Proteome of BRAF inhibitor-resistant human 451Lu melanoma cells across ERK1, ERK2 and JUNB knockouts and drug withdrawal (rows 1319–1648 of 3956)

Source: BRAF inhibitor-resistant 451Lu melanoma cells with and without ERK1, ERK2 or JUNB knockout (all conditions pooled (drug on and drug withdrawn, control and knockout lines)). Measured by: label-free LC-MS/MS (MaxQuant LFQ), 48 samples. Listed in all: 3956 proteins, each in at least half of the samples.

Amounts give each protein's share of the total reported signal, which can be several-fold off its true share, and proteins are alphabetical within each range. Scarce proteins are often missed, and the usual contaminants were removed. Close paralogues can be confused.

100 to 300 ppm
CLPB – Mitochondrial disaggregase
CLUH – Clustered mitochondria protein homolog
DHCR7 – 7-dehydrocholesterol reductase
DHX30 – ATP-dependent RNA helicase DHX30
EPS15L1 – Epidermal growth factor receptor substrate 15-like 1
FAM98A – Protein FAM98A
GEMIN5 – Gem-associated protein 5
GSDME – Gasdermin-E
GTF3C1 – General transcription factor 3C polypeptide 1
GTPBP10 – GTP-binding protein 10
MPHOSPH10 – U3 small nucleolar ribonucleoprotein protein MPP10
NUP107 – Nuclear pore complex protein Nup107
PPP4R2 – Serine/threonine-protein phosphatase 4 regulatory subunit 2
RAB11FIP1 – Rab11 family-interacting protein 1
RAB13 – Ras-related protein Rab-13
RAP1B/RAP1BL – Ras-related protein Rap-1b
REEP5 – Receptor expression-enhancing protein 5
RYBP – RING1 and YY1-binding protein
SACM1L – Phosphatidylinositol-3-phosphatase SAC1
SEC23IP – SEC23-interacting protein
TBL3 – Transducin beta-like protein 3
TIMMDC1 – Complex I assembly factor TIMMDC1, mitochondrial
TKT – Transketolase
TMEM43 – Transmembrane protein 43
TMUB2 – Transmembrane and ubiquitin-like domain-containing protein 2
TRIOBP – TRIO and F-actin-binding protein
TWF2 – Twinfilin-2
ZMYND8 – MYND-type zinc finger-containing chromatin reader ZMYND8

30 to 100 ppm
AARS2 – Alanine--tRNA ligase, mitochondrial
ABCC1 – Multidrug resistance-associated protein 1
ABCC5 – ATP-binding cassette sub-family C member 5
ABI1 – Abl interactor 1
ACACA – Acetyl-CoA carboxylase 1
ACTR1A – Alpha-centractin
ADI1 – Acireductone dioxygenase
AGFG1 – Arf-GAP domain and FG repeat-containing protein 1
AHSA1 – Activator of 90 kDa heat shock protein ATPase homolog 1
ANP32E – Acidic leucine-rich nuclear phosphoprotein 32 family member E
APOE – Apolipoprotein E
APP – Amyloid-beta precursor protein
ARID1A – AT-rich interactive domain-containing protein 1A
ARMC10 – Armadillo repeat-containing protein 10
ARPC5 – Actin-related protein 2/3 complex subunit 5
ARRB1 – Beta-arrestin-1
ATP5MG – ATP synthase F(0) complex subunit g, mitochondrial
ATP5MK – ATP synthase F(0) complex subunit k, mitochondrial
ATP6V0D2 – V-type proton ATPase subunit d 2
ATP6V1D – V-type proton ATPase subunit D
AURKB – Aurora kinase B
BAG2 – BAG family molecular chaperone regulator 2
BAMBI – BMP and activin membrane-bound inhibitor homolog
BCAS2 – Pre-mRNA-splicing factor SPF27
BPNT1 – 3'(2'),5'-bisphosphate nucleotidase 1
BRD4 – Bromodomain-containing protein 4
BTF3L4 – Transcription factor BTF3 homolog 4
BZW2 – eIF5-mimic protein 1
CBFB – Core-binding factor subunit beta
CBX1 – Chromobox protein homolog 1
CCDC124 – Coiled-coil domain-containing protein 124
CCDC134 – Coiled-coil domain-containing protein 134
CCDC50 – Coiled-coil domain-containing protein 50
CD2BP2 – CD2 antigen cytoplasmic tail-binding protein 2
CD59 – CD59 glycoprotein
CD99 – CD99 antigen
CDS2 – Phosphatidate cytidylyltransferase 2
CHD8 – Chromodomain-helicase-DNA-binding protein 8
CHLSN – Protein cholesin
CHP1 – Calcineurin B homologous protein 1
CIAO2B – Cytosolic iron-sulfur assembly component 2B
CLPX – ATP-dependent clpX-like chaperone, mitochondrial
CNN3 – Calponin-3
COLGALT1 – Procollagen galactosyltransferase 1
COPS3 – COP9 signalosome complex subunit 3
COPS5 – COP9 signalosome complex subunit 5
COPS6 – COP9 signalosome complex subunit 6
COTL1 – Coactosin-like protein
COX4I1 – Cytochrome c oxidase subunit 4 isoform 1, mitochondrial
CPNE1 – Copine-1
CPSF1 – Cleavage and polyadenylation specificity factor subunit 1
CPSF3 – Cleavage and polyadenylation specificity factor subunit 3
CPSF7 – Cleavage and polyadenylation specificity factor subunit 7
CRKL – Crk-like protein
CSNK2B – Casein kinase II subunit beta
CSTF2T – Cleavage stimulation factor subunit 2 tau variant
CTNND1 – Catenin delta-1
DDX10 – Probable ATP-dependent RNA helicase DDX10
DDX56 – Probable ATP-dependent RNA helicase DDX56
DHRS4 – Dehydrogenase/reductase SDR family member 4
DIABLO – Diablo IAP-binding mitochondrial protein
DNAJB6 – DnaJ homolog subfamily B member 6
DNAJC3 – DnaJ homolog subfamily C member 3
DYNC1LI1 – Cytoplasmic dynein 1 light intermediate chain 1
EHD4 – EH domain-containing protein 4
EIF2A – Eukaryotic translation initiation factor 2A
EIF2B4 – Translation initiation factor eIF2B subunit delta
ELAC2 – Zinc phosphodiesterase ELAC protein 2
EMG1 – Ribosomal RNA small subunit methyltransferase NEP1
EPHA3 – Ephrin type-A receptor 3
EPS15 – Epidermal growth factor receptor substrate 15
ERGIC1 – Endoplasmic reticulum-Golgi intermediate compartment protein 1
ETHE1 – Persulfide dioxygenase ETHE1, mitochondrial
EXOSC2 – Exosome complex component RRP4
EXOSC7 – Exosome complex component RRP42
FAF2 – FAS-associated factor 2
FAM120A – Constitutive coactivator of PPAR-gamma-like protein 1
FAM3C – Protein FAM3C
FAM98B – Protein FAM98B
FAR1 – Fatty acyl-CoA reductase 1
FDFT1 – Squalene synthase
FKBP5 – Peptidyl-prolyl cis-trans isomerase FKBP5
FKBP7 – Peptidyl-prolyl cis-trans isomerase FKBP7
FKBP8 – Peptidyl-prolyl cis-trans isomerase FKBP8
FLNB – Filamin-B
FLOT2 – Flotillin-2
FXR2 – RNA-binding protein FXR2
GBA1 – Lysosomal acid glucosylceramidase
GBF1 – Golgi-specific brefeldin A-resistance guanine nucleotide exchange factor 1
GLRX3 – Glutaredoxin-3
GMPR – GMP reductase 1
GNAO1 – Guanine nucleotide-binding protein G(o) subunit alpha
GPATCH4 – G patch domain-containing protein 4
H1-10 – Histone H1.10
HADH – Hydroxyacyl-coenzyme A dehydrogenase, mitochondrial
HDAC2 – Histone deacetylase 2
HGS – Hepatocyte growth factor-regulated tyrosine kinase substrate
HIP1 – Huntingtin-interacting protein 1
HMGB3 – High mobility group protein B3
HNRNPLL – Heterogeneous nuclear ribonucleoprotein L-like
HSD17B11 – Estradiol 17-beta-dehydrogenase 11
HTATSF1 – 17S U2 SnRNP complex component HTATSF1
IGF2BP3 – Insulin-like growth factor 2 mRNA-binding protein 3
IK – Protein Red
ILK – Scaffold protein ILK
INPPL1 – Phosphatidylinositol 3,4,5-trisphosphate 5-phosphatase 2
IPO4 – Importin-4
ITGA6 – Integrin alpha-6
IVD – Isovaleryl-CoA dehydrogenase, mitochondrial
KLC1 – Kinesin light chain 1
KRR1 – KRR1 small subunit processome component homolog
LAMB1 – Laminin subunit beta-1
LAMTOR5 – Ragulator complex protein LAMTOR5
LPXN – Leupaxin
LSM2 – U6 snRNA-associated Sm-like protein LSm2
LSS – Lanosterol synthase
LTA4H – Leukotriene A-4 hydrolase
LYRM7 – Complex III assembly factor LYRM7
LZTS1 – Leucine zipper putative tumor suppressor 1
MAP2K2 – Dual specificity mitogen-activated protein kinase kinase 2
MCFD2 – Multiple coagulation factor deficiency protein 2
METTL9 – Protein-L-histidine N-pros-methyltransferase
MIX23 – Protein MIX23
MMUT – Methylmalonyl-CoA mutase, mitochondrial
MRPL21 – Large ribosomal subunit protein bL21m
MRPL39 – Large ribosomal subunit protein mL39
MRPL45 – Large ribosomal subunit protein mL45
MRPS18B – Small ribosomal subunit protein mS40
MRPS22 – Small ribosomal subunit protein mS22
MRPS27 – Small ribosomal subunit protein mS27
MRPS35 – Small ribosomal subunit protein mS35
MSI2 – RNA-binding protein Musashi homolog 2
MT-CO2 – Cytochrome c oxidase subunit 2
MTX2 – Metaxin-2
MYO1B – Unconventional myosin-Ib
NAA50 – N-alpha-acetyltransferase 50
NANS – N-acetylneuraminate-9-phosphate synthase
NAP1L4 – Nucleosome assembly protein 1-like 4
NAPRT – Nicotinate phosphoribosyltransferase
NCKAP1 – Nck-associated protein 1
NCLN – BOS complex subunit NCLN
NDUFA8 – NADH dehydrogenase [ubiquinone] 1 alpha subcomplex subunit 8
NDUFA9 – NADH dehydrogenase [ubiquinone] 1 alpha subcomplex subunit 9, mitochondrial
NDUFS6 – NADH dehydrogenase [ubiquinone] iron-sulfur protein 6, mitochondrial
NDUFV2 – NADH dehydrogenase [ubiquinone] flavoprotein 2, mitochondrial
NFS1 – Cysteine desulfurase
NFU1 – NFU1 iron-sulfur cluster scaffold homolog, mitochondrial
NIT2 – Omega-amidase NIT2
NMT1 – Glycylpeptide N-tetradecanoyltransferase 1
NNT – NAD(P) transhydrogenase, mitochondrial
NOL6 – Nucleolar protein 6
NPLOC4 – Nuclear protein localization protein 4 homolog
NPM3 – Nucleoplasmin-3
NUFIP2 – FMR1-interacting protein NUFIP2
NUP214 – Nuclear pore complex protein Nup214
NUP62 – Nuclear pore glycoprotein p62
OBSCN – Obscurin
OGFR – Opioid growth factor receptor
PALM2AKAP2 – PALM2-AKAP2 fusion protein
PBK – Lymphokine-activated killer T-cell-originated protein kinase
PDHX – Pyruvate dehydrogenase protein X component, mitochondrial
PDLIM5 – PDZ and LIM domain protein 5
PDLIM7 – PDZ and LIM domain protein 7
PDS5B – Sister chromatid cohesion protein PDS5 homolog B
PELP1 – Proline-, glutamic acid- and leucine-rich protein 1
PFAS – Phosphoribosylformylglycinamidine synthase
PFDN4 – Prefoldin subunit 4
PGAM5 – Serine/threonine-protein phosphatase PGAM5, mitochondrial
PGLS – 6-phosphogluconolactonase
PLCB4 – 1-phosphatidylinositol 4,5-bisphosphate phosphodiesterase beta-4
PLEKHO2 – Pleckstrin homology domain-containing family O member 2
PLPBP – Pyridoxal phosphate homeostasis protein
PLRG1 – Pleiotropic regulator 1
PMPCA – Mitochondrial-processing peptidase subunit alpha
POLD1 – DNA polymerase delta catalytic subunit
POLDIP2 – Polymerase delta-interacting protein 2
POLR1G – DNA-directed RNA polymerase I subunit RPA34
POLR3A – DNA-directed RNA polymerase III subunit RPC1
POM121 – Nuclear envelope pore membrane protein POM 121
POP1 – Ribonucleases P/MRP protein subunit POP1
PPA2 – Inorganic pyrophosphatase 2, mitochondrial
PPAN – Suppressor of SWI4 1 homolog
PPME1 – Protein phosphatase methylesterase 1
PPP1CB – Serine/threonine-protein phosphatase PP1-beta catalytic subunit
PPP1R10 – Serine/threonine-protein phosphatase 1 regulatory subunit 10
PPP1R8 – Nuclear inhibitor of protein phosphatase 1
PPT1 – Palmitoyl-protein thioesterase 1
PQBP1 – Polyglutamine-binding protein 1
PREB – Guanine nucleotide-exchange factor SEC12
PRKRA – Interferon-inducible double-stranded RNA-dependent protein kinase activator A
PRPF31 – U4/U6 small nuclear ribonucleoprotein Prp31
PRRC2A – Protein PRRC2A
PSAT1 – Phosphoserine aminotransferase
PSMD14 – 26S proteasome non-ATPase regulatory subunit 14
PSMD7 – 26S proteasome non-ATPase regulatory subunit 7
PTGFRN – Prostaglandin F2 receptor negative regulator
PTPN13 – Tyrosine-protein phosphatase non-receptor type 13
PUM1 – Pumilio homolog 1
PUM3 – Pumilio homolog 3
PURB – Transcriptional regulator protein Pur-beta
PWP2 – Periodic tryptophan protein 2 homolog
PYCR2 – Pyrroline-5-carboxylate reductase 2
QSER1 – Glutamine and serine-rich protein 1
RAB1B/RAB1C – Ras-related protein Rab-1B
RAB3GAP2 – Rab3 GTPase-activating protein non-catalytic subunit
RAD21 – Double-strand-break repair protein rad21 homolog
RAD23B – UV excision repair protein RAD23 homolog B
RAE1 – mRNA export factor RAE1
RAVER1 – Ribonucleoprotein PTB-binding 1
RBM42 – RNA-binding protein 42
RFC1 – Replication factor C subunit 1
RFC4 – Replication factor C subunit 4
RHEB – GTP-binding protein Rheb
RNF40 – E3 ubiquitin-protein ligase BRE1B
RNPEP – Aminopeptidase B
ROCK2 – Rho-associated protein kinase 2
RPA2 – Replication protein A 32 kDa subunit
RPL14 – Large ribosomal subunit protein eL14
RPL35 – Large ribosomal subunit protein uL29
RPL7L1 – Ribosomal protein uL30-like
RPRD2 – Regulation of nuclear pre-mRNA domain-containing protein 2
RPS10/RPS10P5 – Small ribosomal subunit protein eS10
RPS15A – Small ribosomal subunit protein uS8
RPS16 – Small ribosomal subunit protein uS9
RPS24 – Small ribosomal subunit protein eS24
RTF1 – RNA polymerase-associated protein RTF1 homolog
RUNX3 – Runt-related transcription factor 3
S100A6 – Protein S100-A6
SAMM50 – Sorting and assembly machinery component 50 homolog
SEC11A – Signal peptidase complex catalytic subunit SEC11A
SEC24C – Protein transport protein Sec24C
SF3A2 – Splicing factor 3A subunit 2
SF3B4 – Splicing factor 3B subunit 4
SF3B5 – Splicing factor 3B subunit 5
SF3B6 – Splicing factor 3B subunit 6
SH3GLB1 – Endophilin-B1
SH3KBP1 – SH3 domain-containing kinase-binding protein 1
SLC25A24 – Mitochondrial adenyl nucleotide antiporter SLC25A24
SLC39A14 – Metal cation symporter ZIP14
SLC4A1AP – Kanadaptin
SMARCB1 – SWI/SNF-related matrix-associated actin-dependent regulator of chromatin subfamily B member 1
SMC6 – Structural maintenance of chromosomes protein 6
SMCHD1 – Structural maintenance of chromosomes flexible hinge domain-containing protein 1
SMS – Spermine synthase
SNAP23 – Synaptosomal-associated protein 23
SNAP29 – Synaptosomal-associated protein 29
SNCA – Alpha-synuclein
SNU13 – NHP2-like protein 1
SNX1 – Sorting nexin-1
SNX27 – Sorting nexin-27
SP100 – Nuclear autoantigen Sp-100
SPCS3 – Signal peptidase complex subunit 3
SRCAP – Helicase SRCAP
SRP9 – Signal recognition particle 9 kDa protein
SRPRA – Signal recognition particle receptor subunit alpha
SRSF5 – Serine/arginine-rich splicing factor 5
SSR1 – Translocon-associated protein subunit alpha
STK10 – Serine/threonine-protein kinase 10
STOM – Stomatin
STRBP – Spermatid perinuclear RNA-binding protein
STT3B – Dolichyl-diphosphooligosaccharide--protein glycosyltransferase subunit STT3B
STX12 – Syntaxin-12
STXBP3 – Syntaxin-binding protein 3
SUCLA2 – Succinate--CoA ligase [ADP-forming] subunit beta, mitochondrial
SUGP2 – SURP and G-patch domain-containing protein 2
SUGT1 – Protein SGT1 homolog
SUMF2 – Inactive C-alpha-formylglycine-generating enzyme 2
SUN1 – SUN domain-containing protein 1
SYTL2 – Synaptotagmin-like protein 2
TBCB – Tubulin-folding cofactor B
TFIP11 – Tuftelin-interacting protein 11
THEM6 – Protein THEM6
TM9SF3 – Transmembrane 9 superfamily member 3
TMED2 – Transmembrane emp24 domain-containing protein 2
TMEM163 – Transmembrane protein 163
TMEM87A – Transmembrane protein 87A
TMX2 – Thioredoxin-related transmembrane protein 2
TNKS1BP1 – 182 kDa tankyrase-1-binding protein
TRMT112 – Multifunctional methyltransferase subunit TRM112-like protein
TRMT1L – tRNA (guanine(27)-N(2))-dimethyltransferase
TSFM – Elongation factor Ts, mitochondrial
TSPAN10 – Tetraspanin-10
TTC1 – Tetratricopeptide repeat protein 1
TTN – Titin
UBA3 – NEDD8-activating enzyme E1 catalytic subunit
UBE2G2 – Ubiquitin-conjugating enzyme E2 G2
UBE2O – (E3-independent) E2 ubiquitin-conjugating enzyme
UHRF1 – E3 ubiquitin-protein ligase UHRF1
UMPS – Uridine 5'-monophosphate synthase
UNC45A – Protein unc-45 homolog A
UTP18 – U3 small nucleolar RNA-associated protein 18 homolog
UTRN – Utrophin
VPS13C – Intermembrane lipid transfer protein VPS13C
WAC – WW domain-containing adapter protein with coiled-coil
WASL – Actin nucleation-promoting factor WASL
WDR3 – WD repeat-containing protein 3
WDR43 – WD repeat-containing protein 43
WDR55 – WD repeat-containing protein 55
ZC3H11A – Zinc finger CCCH domain-containing protein 11A
ZC3H13 – Zinc finger CCCH domain-containing protein 13
ZC3H4 – Zinc finger CCCH domain-containing protein 4
ZNF638 – Zinc finger protein 638